Rattus norvegicus Slc7a7, Y+L amino acid transporter 1

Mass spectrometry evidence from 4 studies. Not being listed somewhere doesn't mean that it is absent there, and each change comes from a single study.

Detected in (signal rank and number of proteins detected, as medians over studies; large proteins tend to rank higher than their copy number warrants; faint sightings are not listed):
- kidney tubules  no. 1700 of 5900 (1 study)
- glomerulus  no. 1800 of 6200 (1 study)
- kidney  no. 2100 of 7600 (2 studies, 1700 to 2600)

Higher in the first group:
- lung tissue of rats; 24 h after oleic acid vs before treatment: 2× (n=3)